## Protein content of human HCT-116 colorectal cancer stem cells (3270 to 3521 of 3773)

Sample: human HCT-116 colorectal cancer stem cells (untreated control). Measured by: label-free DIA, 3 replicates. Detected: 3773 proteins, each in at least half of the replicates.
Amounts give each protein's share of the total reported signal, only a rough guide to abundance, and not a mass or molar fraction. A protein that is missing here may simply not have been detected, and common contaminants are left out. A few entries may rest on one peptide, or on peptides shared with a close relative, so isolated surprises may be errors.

Rank	Symbol	Share (ppm)
3270	UQCC2	15
3271	STRBP	15
3272	PLCH1	15
3273	CSTF2T	15
3274	KRI1	15
3275	METTL13	15
3276	MRGBP	15
3277	FAM168A	14
3278	METTL17	14
3279	KPNA4	14
3280	DST	14
3281	KIAA1671	14
3282	AURKB	14
3283	CNOT11	14
3284	DHX33	14
3285	ASL	14
3286	EFL1	14
3287	RASA1	14
3288	NQO2	14
3289	KIF22	14
3290	ZNFX1	14
3291	ATL3	14
3292	ABT1	14
3293	AVL9	14
3294	NPC1	14
3295	APIP	14
3296	XPOT	14
3297	MCCC1	14
3298	LRRC8E	14
3299	TRIM33	14
3300	TSPAN14	14
3301	MRPL14	14
3302	VAMP7	14
3303	ARMCX3	14
3304	UBE2H	14
3305	RNGTT	14
3306	TONSL	14
3307	MLST8	14
3308	RELB	14
3309	GTPBP3	14
3310	SUGP1	13
3311	KHDC4	13
3312	SLC12A7	13
3313	GOPC	13
3314	USE1	13
3315	ACTR5	13
3316	LUZP1	13
3317	GALNT2	13
3318	GSK3A	13
3319	NUBPL	13
3320	DCP1A	13
3321	DNAJB2	13
3322	CDC42EP4	13
3323	TRIM56	13
3324	CCDC59	13
3325	QKI	13
3326	NEIL2	13
3327	PAAF1	13
3328	INTS1	13
3329	FOCAD	13
3330	DNM3	13
3331	TEDC1	13
3332	CHUK	13
3333	FBXO3	13
3334	IRF3	13
3335	MICAL1	13
3336	RAB12	13
3337	CEBPB	13
3338	RSF1	13
3339	POLR3C	13
3340	MYO9B	13
3341	ALDH5A1	13
3342	AKAP8L	13
3343	CPSF4	13
3344	VPS25	13
3345	ESF1	13
3346	VPS39	13
3347	ADM	13
3348	TPMT	13
3349	PAM16	13
3350	GTF3C3	13
3351	BRCC3	13
3352	KDM5C/KDM5D	13
3353	POFUT1	13
3354	CSTF1	13
3355	GNPNAT1	13
3356	YARS2	13
3357	TRAFD1	13
3358	LLGL1	13
3359	EIF2B1	13
3360	GPX8	13
3361	INTS8	13
3362	JUND	13
3363	CPS1	13
3364	TAF6	12
3365	PDCD2L	12
3366	DVL2	12
3367	VPS36	12
3368	ZC3H18	12
3369	STXBP3	12
3370	MPZL1	12
3371	DHX40	12
3372	MED1	12
3373	RANBP9	12
3374	FNDC3A	12
3375	CTCF	12
3376	TXNRD2	12
3377	NAA30	12
3378	NDEL1/NDE1	12
3379	EIF2B3	12
3380	TRABD	12
3381	DDX51	12
3382	MEF2D	12
3383	CCNK	12
3384	SNTB2	12
3385	CHAF1A	12
3386	CNOT9	12
3387	CDC27	12
3388	SRSF10	12
3389	EFNB1	12
3390	EGFL7	12
3391	MID1	12
3392	VIRMA	12
3393	IRS2	12
3394	MOCS3	12
3395	WDR4	12
3396	CTNNA2	12
3397	VAC14	12
3398	DNAJC13	12
3399	RRP8	12
3400	MGME1	12
3401	CDK5RAP3	12
3402	PPM1B	12
3403	PAIP2	11
3404	NTSR1	11
3405	SEPTIN6	11
3406	LSM14B	11
3407	SKIC2	11
3408	TBPL1	11
3409	ELOA	11
3410	TTC4	11
3411	NHSL3	11
3412	EYA3	11
3413	SMG1	11
3414	PLSCR1	11
3415	MYRIP	11
3416	HS2ST1	11
3417	MED24	11
3418	WDR11	11
3419	TMEM165	11
3420	RRP36	11
3421	IMPACT	11
3422	LRPAP1	11
3423	VPS4B	11
3424	CCNB1	11
3425	DCUN1D5	11
3426	BTAF1	11
3427	PTTG1IP	11
3428	MT1E	11
3429	GRN	11
3430	THEMIS	11
3431	ROCK1	11
3432	SP1	11
3433	RAB8B	11
3434	NEDD1	11
3435	PPP1R12C	11
3436	METTL2B	11
3437	MLH3	11
3438	HID1	11
3439	FRYL	11
3440	ISY1	11
3441	DCTD	11
3442	ATF3	11
3443	SHB	11
3444	FNTA	11
3445	WDR89	11
3446	ATXN2	11
3447	POM121C/POM121	11
3448	KCMF1	11
3449	FYCO1	11
3450	CAV2	11
3451	MRPL30	11
3452	AAGAB	10
3453	DNASE2	10
3454	ARHGEF2	10
3455	CCDC134	10
3456	SAAL1	10
3457	RHOT2	10
3458	SORT1	10
3459	NAA35	10
3460	NUB1	10
3461	CMTR1	10
3462	TXLNA	10
3463	MED18	10
3464	JTB	10
3465	NUDT13	10
3466	RFX5	10
3467	PEX11B	10
3468	CCNDBP1	10
3469	SRGAP2/SRGAP1	10
3470	DCAF11	9.9
3471	PCIF1	9.9
3472	SCAF11	9.9
3473	RPIA	9.9
3474	ANKRD28	9.9
3475	SHCBP1	9.9
3476	GFM2	9.8
3477	SLC44A2	9.7
3478	USP8	9.7
3479	POLD3	9.6
3480	PTPMT1	9.6
3481	AP1M1	9.6
3482	NDUFB8	9.6
3483	RHOC	9.6
3484	KDM4B	9.5
3485	NUP58	9.5
3486	ADA	9.5
3487	MAPK1IP1L	9.5
3488	RNASET2	9.5
3489	SQLE	9.5
3490	ATG5	9.5
3491	MCM3AP	9.4
3492	ERC1	9.4
3493	FKBP15	9.4
3494	ANAPC5	9.4
3495	SELENOF	9.3
3496	MAP3K7	9.3
3497	FHL1	9.3
3498	PPP4R1	9.3
3499	PURB	9.3
3500	HERPUD1	9.3
3501	CARMIL1	9.2
3502	LRRC40	9.2
3503	PNISR	9.2
3504	ZNF787	9.1
3505	UNC93B1	9.1
3506	RANBP10	9.1
3507	NUMB/NUMBL	9.1
3508	VEZF1	9.1
3509	SYNGR3	9.1
3510	BRAT1	9
3511	SHKBP1	9
3512	KGD4	9
3513	UBR1	9
3514	ADAM15	8.9
3515	EHBP1	8.9
3516	SHFL	8.9
3517	SPNS1	8.8
3518	CTDSPL2	8.8
3519	WDR81	8.8
3520	LDAH	8.8
3521	DCUN1D3	8.7